# N-Stearoyltaurine

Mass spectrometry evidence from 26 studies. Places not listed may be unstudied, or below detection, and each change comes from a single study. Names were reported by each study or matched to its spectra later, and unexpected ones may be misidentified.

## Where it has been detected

* blood plasma (Homo sapiens); 8 studies
* blood serum (Mus musculus); 4 studies
* blood plasma (Mus musculus); 3 studies
* blood serum (Homo sapiens); 2 studies
* colon contents (Mus musculus); 2 studies
* right ventricle (Rattus norvegicus); 2 studies
* blood serum (Homo sapiens with Plasmodium falciparum); 1 study
* fallopian tube epithelial cells (Homo sapiens); 1 study
* ovarian cancer cells (Homo sapiens); 1 study
* brain (Mus musculus); 1 study
* lung (Mus musculus); 1 study
* blood plasma (Mus musculus with Plasmodium chabaudi); 1 study
* cultured kidney cells (Mus musculus); 1 study
* heart (Mus musculus); 1 study
* colon mucosa (Mus musculus); 1 study
* stomach contents (Mus musculus); 1 study
* proximal small intestine contents (Mus musculus); 1 study
* mid small intestine contents (Mus musculus); 1 study
* distal small intestine contents (Mus musculus); 1 study
* cecal contents (Mus musculus); 1 study
* gastrocnemius muscle (Mus musculus); 1 study
* blood plasma (Rattus norvegicus); 1 study

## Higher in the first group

* STZ plus high-fat diet (STAM) vs control at 10 weeks of age [serum of male C57BL/6 STAM-model mice at 10 weeks of age]: 1.5x (n=5)

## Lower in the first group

* during COVID-19 vs before COVID-19 diagnosis [plasma of patients with COVID-19]: 2.4x (n=86)
* after COVID-19 vs before COVID-19 diagnosis [plasma of patients with COVID-19]: 1.7x (n=82)
* amoxicillin vs vehicle [luminal contents of the cecum of C57BL/6 mice]: 3.4x (n=6)
* amoxicillin vs vehicle [luminal contents of the colon of C57BL/6 mice]: 2.1x (n=5)
* amoxicillin vs vehicle [luminal contents of the distal small intestine of C57BL/6 mice]: 2.6x (n=6)